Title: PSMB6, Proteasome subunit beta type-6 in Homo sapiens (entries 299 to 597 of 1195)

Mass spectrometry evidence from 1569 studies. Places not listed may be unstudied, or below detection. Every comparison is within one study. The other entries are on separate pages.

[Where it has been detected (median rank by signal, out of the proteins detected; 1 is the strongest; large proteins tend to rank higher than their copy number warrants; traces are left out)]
  dentate gyrus [rank 810 of 4900 (1 study)]
  A549-ACE2 cells (Homo sapiens with Severe acute respiratory syndrome-related coronavirus) [rank 870 of 5700 (1 study)]
  A549-ACE2 cells [rank 870 of 5700 (3 studies, 830 to 930)]
  skin fibroblasts [rank 740 of 4100 (9 studies, middle half 440 to 950)]
  fibroblasts [rank 880 of 5700 (6 studies, 360 to 1700)]
  iPSC-derived skeletal muscle cells [rank 400 of 1200 (1 study)]
  DAOY cells [rank 900 of 5900 (2 studies, 540 to 1300)]
  Calu-3 cells (Homo sapiens with Severe acute respiratory syndrome coronavirus 2) [rank 1000 of 7400 (4 studies, 440 to 2800)]
  A549-ACE2 cells (Homo sapiens with Severe acute respiratory syndrome coronavirus 2) [rank 880 of 5700 (3 studies, 850 to 930)]
  THP-1 cells [rank 780 of 4400 (20 studies, middle half 560 to 1400)]
  MDA-MB-415 cells [rank 740 of 4000 (1 study)]
  brainstem [rank 740 of 4000 (1 study)]
  SKOV3-IP1 cells [rank 940 of 6300 (1 study)]
  H1792 cells [rank 640 of 2900 (1 study)]
  aortic smooth muscle cells [rank 860 of 5300 (1 study)]
  iPSC-derived macrophages [rank 800 of 4500 (4 studies, 480 to 850)]
  tumor pericytes [rank 890 of 5600 (1 study)]
  cartilage chondrocytes [rank 660 of 3100 (1 study)]
  tumor [rank 940 of 6200 (1 study)]
  breast cell lines [rank 580 of 2300 (1 study)]
  RKO cells [rank 860 of 5200 (9 studies, middle half 670 to 1200)]
  H4 cells [rank 850 of 5100 (1 study)]
  middle temporal gyrus [rank 680 of 3200 (1 study)]
  H1688 cells [rank 560 of 2200 (1 study)]
  HGEK-16 gingival keratinocytes [rank 670 of 3100 (1 study)]
  telencephalic organoids [rank 930 of 5900 (1 study)]
  skeletal muscle fibers [rank 540 of 2000 (6 studies, 280 to 900)]
  HBEC3-KT cells [rank 830 of 4600 (1 study)]
  MDA-MB-231 cells [rank 790 of 4100 (40 studies, middle half 430 to 1200)]
  neuroblastoma cells [rank 480 of 1600 (3 studies, 340 to 2300)]
  coronary artery smooth muscle cells [rank 740 of 3600 (2 studies, 660 to 820)]
  skull [rank 800 of 4200 (2 studies, 720 to 880)]
  nasal secretions [rank 460 of 1400 (1 study)]
  Kasumi-1 cells [rank 830 of 4500 (3 studies, 500 to 1400)]
  HaCaT cells (Homo sapiens with Human alphaherpesvirus 1) [rank 940 of 5800 (1 study)]
  bone marrow leukemic blasts [rank 580 of 2200 (1 study)]
  AsPC-1 cells [rank 780 of 4000 (3 studies, 510 to 2400)]
  U251 cells [rank 920 of 5400 (3 studies, 580 to 1100)]
  UM-UC-3 cells [rank 800 of 4100 (2 studies, 550 to 1100)]
  intrahepatic cholangiocarcinoma cell lines [rank 640 of 2700 (1 study)]
  intervertebral disc (Homo sapiens with Mycobacterium tuberculosis) [rank 460 of 1400 (1 study)]
  OMM2.3 cells [rank 720 of 3300 (1 study)]
  olfactory neuroepithelial cells [rank 680 of 2900 (1 study)]
  A549 cells (Homo sapiens with Influenza B virus) [rank 910 of 5300 (1 study)]
  T-ALL cells [rank 1100 of 7500 (1 study)]
  SQ20B cells [rank 710 of 3200 (1 study)]
  TT cells [rank 1100 of 8100 (1 study)]
  VCaP cells [rank 990 of 6300 (2 studies, 910 to 1100)]
  MKL-1 cells (Homo sapiens with Merkel cell polyomavirus) [rank 790 of 3900 (1 study)]
  mural thrombus [rank 530 of 1700 (1 study)]
  epidermis [rank 480 of 1400 (4 studies, 400 to 600)]
  SNU-387 cells [rank 1000 of 6300 (2 studies, 690 to 1300)]
  embryonic stem cells [rank 1100 of 7100 (6 studies, 550 to 2800)]
  SUM159PT cells [rank 950 of 5600 (5 studies, 500 to 2800)]
  OCI-AML2 cells [rank 920 of 5200 (2 studies, 380 to 1500)]
  endometrium [rank 800 of 4000 (1 study)]
  vertebra [rank 960 of 5700 (1 study)]
  Caco-2 cells [rank 860 of 4500 (7 studies, 630 to 1300)]
  cortical neurons [rank 590 of 2200 (1 study)]
  pancreatic islets [rank 880 of 4700 (3 studies, 390 to 1100)]
  EGI-1 cells [rank 980 of 5800 (1 study)]
  UPMD2 cells [rank 720 of 3200 (1 study)]
  3D bone model [rank 740 of 3300 (1 study)]
  SiHa cells (Homo sapiens with Human papillomavirus type 16) [rank 810 of 3900 (1 study)]
  sensorimotor cortex [rank 730 of 3200 (1 study)]
  gastric tumor tissue [rank 500 of 1500 (1 study)]
  HPNE cells [rank 910 of 4900 (1 study)]
  soleus muscle [rank 880 of 4700 (2 studies, 410 to 1400)]
  KGN cells [rank 840 of 4100 (3 studies, 820 to 1300)]
  NCI-H1650 cells [rank 760 of 3300 (1 study)]
  bone marrow stromal stem cells [rank 800 of 3700 (1 study)]
  BT-474 cells [rank 1000 of 5800 (4 studies, 180 to 2000)]
  SW48 cells [rank 760 of 3400 (1 study)]
  temporal artery [rank 850 of 4200 (1 study)]
  HEK293T cells (Homo sapiens with Human immunodeficiency virus 2) [rank 380 of 820 (1 study)]
  HaCaT cells [rank 660 of 2500 (9 studies, middle half 500 to 1100)]
  Caki-2 cells [rank 610 of 2100 (2 studies, 440 to 780)]
  hepatocytes [rank 790 of 3500 (7 studies, 660 to 1800)]
  blastocyst [rank 1000 of 5800 (1 study)]
  thoracic aorta [rank 1100 of 6800 (1 study)]
  RERF-LC-KJ cells [rank 760 of 3300 (1 study)]
  T cells [rank 810 of 3700 (7 studies, 110 to 1500)]
  uterine fluid [rank 660 of 2400 (1 study)]
  kidney organoids [rank 830 of 3800 (2 studies, 800 to 850)]
  mature monocyte-derived dendritic cells (Homo sapiens with human herpesvirus 2) [rank 830 of 3800 (1 study)]
  NCI-H660 cells [rank 1300 of 9500 (1 study)]
  ovarian carcinoma [rank 890 of 4400 (1 study)]
  UPMM2 cells [rank 730 of 3000 (1 study)]
  breast tumor [rank 810 of 3700 (8 studies, middle half 560 to 1200)]
  SK-MEL-28 cells [rank 1100 of 7000 (2 studies, 680 to 1600)]
  vagina (microbial community with Homo sapiens) [rank 310 of 520 (1 study)]
  lentoid bodies [rank 1300 of 8700 (1 study)]
  mature scar [rank 510 of 1400 (1 study)]
  DKFZ-BT40 cells [rank 1000 of 5600 (1 study)]
  kidney [rank 740 of 3000 (9 studies, middle half 530 to 1300)]
  granulosa cells [rank 860 of 4000 (4 studies, 350 to 970)]
  HUVEC-CS cells [rank 1000 of 5900 (1 study)]
  pancreatic stellate cells [rank 700 of 2600 (2 studies, 690 to 700)]
  B-ALL cells [rank 580 of 1800 (1 study)]
  liver [rank 940 of 4700 (20 studies, middle half 740 to 1200)]
  colon cancer cells [rank 1100 of 6100 (1 study)]
  SEM cells [rank 1200 of 8100 (1 study)]
  pancreatic stroma [rank 610 of 2000 (1 study)]
  interventricular septum [rank 1000 of 5400 (1 study)]
  honeycomb cyst airway [rank 810 of 3500 (1 study)]
  LS174T cells [rank 950 of 4700 (2 studies, 810 to 1100)]
  prefrontal cortex [rank 560 of 1600 (3 studies, 470 to 2600)]
  MM.1S cells [rank 1000 of 5600 (8 studies, middle half 770 to 1300)]
  pancreatic tumor [rank 1200 of 7600 (3 studies, 850 to 3000)]
  T47D cells [rank 910 of 4300 (8 studies, middle half 840 to 1300)]
  cerebral organoids [rank 1000 of 5400 (9 studies, middle half 690 to 1100)]
  semen [rank 490 of 1300 (2 studies, 320 to 660)]
  foreskin fibroblasts [rank 760 of 3000 (3 studies, 490 to 2800)]
  cerebral cortex [rank 950 of 4600 (6 studies, 260 to 2200)]
  pancreatic cancer cells [rank 1100 of 5900 (2 studies, 410 to 1700)]
  cancer-associated fibroblasts [rank 1100 of 6700 (2 studies, 1100 to 1200)]
  N/TERT keratinocytes [rank 960 of 4700 (1 study)]
  22Rv1 cells [rank 1000 of 5100 (9 studies, middle half 750 to 1200)]
  iPSC-derived endothelial cells [rank 1200 of 6700 (1 study)]
  iPSC-derived cardiac cells [rank 1200 of 6800 (1 study)]
  A431/CCKBR cells [rank 840 of 3500 (1 study)]
  H441 cells [rank 1200 of 7600 (3 studies, 780 to 1400)]
  placenta [rank 560 of 1600 (3 studies, 430 to 1200)]
  monocyte-derived mature dendritic cells (Homo sapiens with Human alphaherpesvirus 1) [rank 890 of 3900 (1 study)]
  vertebral bone marrow [rank 390 of 760 (1 study)]
  iPSC-derived cardiomyocytes [rank 1100 of 6000 (7 studies, 340 to 1700)]
  MelJuSo cells [rank 1000 of 5000 (2 studies, 910 to 1100)]
  PANC-1 and stellate cell co-culture [rank 670 of 2200 (1 study)]
  SK-MEL-239 cells [rank 980 of 4700 (1 study)]
  platelets [rank 820 of 3300 (6 studies, 420 to 2100)]
  HCT116 cells [rank 1000 of 5300 (33 studies, middle half 780 to 1300)]
  bronchial epithelial cells (Homo sapiens with Severe acute respiratory syndrome coronavirus 2) [rank 1000 of 5400 (1 study)]
  ascending colon [rank 680 of 2300 (1 study)]
  SNU-475 cells [rank 460 of 1000 (1 study)]
  Hs68 cells [rank 490 of 1200 (1 study)]
  cultured adipocytes [rank 1100 of 6000 (1 study)]
  adipose-derived stem cells [rank 800 of 3100 (1 study)]
  LN-229 cells [rank 770 of 2900 (1 study)]
  ReN-derived astrocytes [rank 690 of 2300 (1 study)]
  prostate cancer organoids [rank 1200 of 7100 (1 study)]
  HFF-1 cells (Homo sapiens with Human betaherpesvirus 5) [rank 1000 of 5100 (1 study)]
  adipocytes [rank 880 of 3700 (2 studies, 570 to 1200)]
  HepAD38 cells [rank 960 of 4400 (1 study)]
  Huh7 cells (Homo sapiens with SARS coronavirus) [rank 1200 of 6500 (1 study)]
  bone marrow stromal cells [rank 770 of 2800 (2 studies, 540 to 1000)]
  endothelial colony forming cells [rank 1300 of 8300 (1 study)]
  prostate [rank 740 of 2500 (3 studies, 360 to 910)]
  mobilized peripheral blood CD34+ cells [rank 1300 of 8300 (1 study)]
  bone marrow [rank 910 of 3800 (2 studies, 480 to 1300)]
  293T cells [rank 1100 of 5400 (2 studies, 770 to 1400)]
  low-grade serous ovarian cancer cells [rank 850 of 3400 (1 study)]
  cardiac microtissue [rank 840 of 3300 (1 study)]
  colon [rank 970 of 4300 (9 studies, middle half 770 to 1100)]
  colon organoids [rank 850 of 3300 (3 studies, 450 to 940)]
  iPSC-derived microglia [rank 1200 of 6500 (3 studies, 510 to 2000)]
  MOLT-4 cells [rank 1100 of 5600 (2 studies, 940 to 1300)]
  drain fluid [rank 570 of 1500 (1 study)]
  left ventricle [rank 1000 of 5000 (5 studies, 600 to 3100)]
  hepatocyte spheroids [rank 840 of 3200 (3 studies, 770 to 1300)]
  Ishikawa cells [rank 1100 of 5400 (2 studies, 270 to 1900)]
  HPDE cells [rank 750 of 2500 (1 study)]
  CHLA-266 cells [rank 780 of 2700 (1 study)]
  pluripotent stem cell-derived neurons [rank 950 of 4100 (1 study)]
  skin mast cells [rank 810 of 2900 (1 study)]
  AMO-1 cells [rank 940 of 3900 (2 studies, 760 to 1100)]
  COR-L24 cells [rank 1400 of 8500 (1 study)]
  H1975 cells [rank 820 of 3000 (1 study)]
  gastric cancer cell lines [rank 1300 of 7500 (1 study)]
  RPE1 cells [rank 830 of 3000 (5 studies, 580 to 2800)]
  intestinal epithelial cell monolayers [rank 1100 of 5500 (1 study)]
  differentiated neural progenitor cells [rank 1200 of 5900 (1 study)]
  293T cells (Homo sapiens with Severe acute respiratory syndrome coronavirus 2) [rank 1300 of 7600 (1 study)]
  iPSC-derived cardioids [rank 1000 of 4600 (1 study)]
  Huh7 cells (Homo sapiens with Severe acute respiratory syndrome coronavirus 2) [rank 1200 of 5900 (2 studies, 830 to 1500)]
  HEL92.1.7 cells [rank 1200 of 5800 (1 study)]
  thrombus [rank 640 of 1800 (2 studies, 590 to 690)]
  HL-60 cells [rank 1000 of 4600 (6 studies, 470 to 3600)]
  RPMI-8226 cells [rank 1200 of 6200 (2 studies, 710 to 1700)]
  fibroblastic foci [rank 690 of 2000 (2 studies, 420 to 950)]
  SK-N-SH cells [rank 890 of 3300 (1 study)]
  retinal pigment epithelium [rank 1300 of 7100 (1 study)]
  bone marrow mesenchymal stromal cells [rank 1100 of 4800 (2 studies, 480 to 1700)]
  adipose tissue mast cells [rank 840 of 3000 (1 study)]
  786-O cells [rank 620 of 1600 (3 studies, 360 to 740)]
  CHME3 cells [rank 950 of 3800 (1 study)]
  JeKo-1 cells [rank 1200 of 5500 (1 study)]
  patient-derived tumoroids [rank 1300 of 6600 (1 study)]
  left atrium [rank 1100 of 5300 (1 study)]
  fibroblasts (Homo sapiens with human cytomegalovirus) [rank 1300 of 6600 (1 study)]
  mature monocyte-derived dendritic cells [rank 960 of 3800 (1 study)]
  THP-1 cells (Homo sapiens with Semliki Forest virus) [rank 1100 of 4900 (1 study)]
  bronchial epithelial cells (Homo sapiens with Severe acute respiratory syndrome-related coronavirus) [rank 1200 of 5400 (1 study)]
  RT-112 cells [rank 790 of 2600 (2 studies, 84 to 1500)]
  monocyte-derived macrophages [rank 1100 of 5000 (8 studies, middle half 1000 to 1300)]
  U937 cells [rank 1100 of 5400 (6 studies, 520 to 2200)]
  ACHN cells [rank 920 of 3400 (1 study)]
  SUIT-2 cells [rank 750 of 2300 (2 studies, 510 to 1000)]
  high-grade glioma [rank 920 of 3500 (2 studies, 870 to 980)]
  C1R cells [rank 750 of 2200 (1 study)]
  occipital artery [rank 1000 of 4200 (1 study)]
  inner limiting membrane [rank 410 of 670 (1 study)]
  RCC4 cells [rank 1300 of 6300 (1 study)]
  dental pulp stem cells [rank 1000 of 4400 (1 study)]
  H226 cells [rank 890 of 3100 (1 study)]
  monocyte-derived mature dendritic cells (Homo sapiens with Human alphaherpesvirus 2) [rank 990 of 3900 (1 study)]
  SK-N-SH cells (Homo sapiens with Japanese encephalitis virus) [rank 900 of 3200 (1 study)]
  SD-1 cells [rank 1200 of 5700 (1 study)]
  WM-266-4 cells [rank 790 of 2500 (1 study)]
  LOUCY cells [rank 960 of 3600 (1 study)]
  HFFF2 cells (Homo sapiens with Human betaherpesvirus 5) [rank 1300 of 6800 (1 study)]
  Capan-2 cells [rank 790 of 2400 (3 studies, 520 to 1500)]
  skeletal muscle [rank 740 of 2100 (17 studies, middle half 480 to 880)]
  luminal progenitor cells [rank 1200 of 5800 (1 study)]
  mature monocyte-derived dendritic cells (Homo sapiens with human herpesvirus 1) [rank 990 of 3800 (1 study)]
  olfactory bulb [rank 890 of 3000 (2 studies, 740 to 1000)]
  EBC-1 cells [rank 1100 of 5000 (2 studies, 1100 to 1200)]
  MCF7-TR cells [rank 910 of 3100 (1 study)]
  HepaRG cells [rank 760 of 2200 (3 studies, 630 to 1100)]
  LNCaP AI cells [rank 1300 of 6700 (1 study)]
  pancreatic duct-like organoids [rank 1200 of 5200 (2 studies, 780 to 1600)]
  bronchial epithelial cells [rank 990 of 3700 (3 studies, 420 to 1100)]
  iPSC-derived myoblasts [rank 1200 of 5700 (1 study)]
  upper respiratory tract swabs (Homo sapiens with Severe acute respiratory syndrome coronavirus 2) [rank 570 of 1200 (1 study)]
  OCI-AML5 cells [rank 1300 of 5900 (1 study)]
  meninges [rank 870 of 2800 (2 studies, 830 to 910)]
  glomerulus [rank 670 of 1700 (4 studies, 270 to 1200)]
  SK-N-SH cells (Homo sapiens with West Nile virus) [rank 940 of 3200 (1 study)]
  liver spheroids [rank 1300 of 5900 (1 study)]
  pancreatic β-like cell spheroids [rank 800 of 2400 (1 study)]
  A549-hACE2 cells [rank 1400 of 6700 (1 study)]
  follicular fluid [rank 520 of 980 (1 study)]
  infrarenal aorta [rank 800 of 2300 (1 study)]
  A549 cells (Homo sapiens with Human adenovirus C serotype 5) [rank 1200 of 5600 (1 study)]
  A549-hACE2 cells (Homo sapiens with Severe acute respiratory syndrome coronavirus 2) [rank 1400 of 6700 (1 study)]
  glioma stem cells [rank 1400 of 7000 (3 studies, 1100 to 1900)]
  PL-21 cells [rank 1300 of 5700 (1 study)]
  triple-negative breast cancer cells [rank 800 of 2300 (1 study)]
  HCT-15 cells [rank 1300 of 5900 (2 studies, 690 to 1900)]
  cultured cancer cells [rank 1500 of 8300 (1 study)]
  SK-BR-3 cells [rank 1300 of 5600 (3 studies, 730 to 2200)]
  EOL-1 cells [rank 1300 of 5900 (1 study)]
  92-1 cells [rank 920 of 2900 (1 study)]
  brain [rank 1200 of 4700 (5 studies, 300 to 1700)]
  tubulointerstitium [rank 610 of 1300 (1 study)]
  BT-20 cells [rank 1300 of 6000 (2 studies, 430 to 2200)]
  ovary [rank 1000 of 3600 (2 studies, 740 to 1300)]
  colon submucosa/wall [rank 940 of 3000 (1 study)]
  type 1 skeletal muscle fibers [rank 740 of 1900 (1 study)]
  GSC456 glioblastoma stem cells [rank 1400 of 7000 (1 study)]
  Caco-2 cells (Homo sapiens with Severe acute respiratory syndrome coronavirus 2) [rank 1200 of 5100 (4 studies, 740 to 1700)]
  endometrial stromal cells [rank 610 of 1300 (1 study)]
  astrocytes (Homo sapiens with Human immunodeficiency virus 1 with Severe acute respiratory syndrome coronavirus 2) [rank 1300 of 5600 (1 study)]
  A673 cells [rank 1300 of 5900 (2 studies, 990 to 1700)]
  testis [rank 1100 of 3900 (2 studies, 730 to 1400)]
  mesangial cells [rank 1400 of 6800 (1 study)]
  internal thoracic artery endothelial cells [rank 950 of 3000 (1 study)]
  sonicate fluid [rank 750 of 1900 (2 studies, 320 to 1200)]
  HSB-2 cells [rank 1000 of 3300 (1 study)]
  bone marrow reticulocytes [rank 720 of 1700 (1 study)]
  RD cells (Homo sapiens with Enterovirus A71) [rank 880 of 2600 (1 study)]
  AML blasts [rank 1300 of 5800 (2 studies, 920 to 1700)]
  BT12 cells [rank 840 of 2400 (1 study)]
  SNU-C5 cells (Homo sapiens with Escherichia coli) [rank 1700 of 9100 (1 study)]
  skin-derived mast cells [rank 1100 of 4100 (1 study)]
  gingival crevicular fluid [rank 520 of 880 (1 study)]
  astrocytes (Homo sapiens with Severe acute respiratory syndrome coronavirus 2) [rank 1300 of 5600 (1 study)]
  esophageal epithelium [rank 870 of 2500 (1 study)]
  hippocampus [rank 1100 of 4100 (4 studies, 1000 to 1600)]
  MDA-MB-436 cells [rank 710 of 1600 (1 study)]
  amniotic fluid cells [rank 920 of 2700 (1 study)]
  SNU-C5 cells [rank 1600 of 8000 (1 study)]
  WPMY-1 cells [rank 980 of 3100 (1 study)]
  HCC827 cells [rank 1200 of 4500 (2 studies, 660 to 1700)]
  AML cells [rank 1400 of 5800 (4 studies, 460 to 3200)]
  UT-7 cells [rank 1400 of 5900 (1 study)]
  lung [rank 1000 of 3400 (9 studies, middle half 910 to 1300)]
  peripheral blood leukocytes [rank 1100 of 4100 (1 study)]
  head and neck squamous cell carcinoma tumor [rank 1700 of 9200 (1 study)]
  iPS cells [rank 1000 of 3400 (5 studies, 200 to 1400)]
  RPTEC/TERT1 cells [rank 1000 of 3300 (2 studies, 1000 to 1100)]
  lung alveoli [rank 740 of 1700 (1 study)]
  NBL-S cells [rank 1100 of 3900 (1 study)]
  patient-derived glioblastoma cells [rank 1100 of 4100 (1 study)]
  HPAC cells [rank 880 of 2400 (3 studies, 600 to 2400)]
  SK-N-BE(2) cells (Homo sapiens with Human alphaherpesvirus 3) [rank 1300 of 5600 (1 study)]
  glioblastoma [rank 1100 of 3600 (7 studies, 660 to 2600)]
  HFE cells [rank 740 of 1700 (1 study)]
  lung tumor [rank 1200 of 4700 (5 studies, 1100 to 2300)]
  SIG-M5 cells [rank 1400 of 5800 (1 study)]
  KM12L4a cells [rank 1400 of 5600 (1 study)]
  amnion [rank 830 of 2100 (1 study)]
  UPMM3 cells [rank 1000 of 3200 (1 study)]
  frontal cortex [rank 1100 of 3700 (5 studies, 830 to 1600)]
  1321N1 cells [rank 1900 of 11000 (1 study)]
  dermal interstitial fluid [rank 650 of 1300 (1 study)]
  monocyte-derived mature dendritic cells [rank 1100 of 3900 (1 study)]
  HCC1937 cells [rank 1200 of 4100 (1 study)]
  trophoblast stem cells [rank 1300 of 5200 (2 studies, 440 to 2200)]
  HFFF2 cells [rank 1500 of 6700 (1 study)]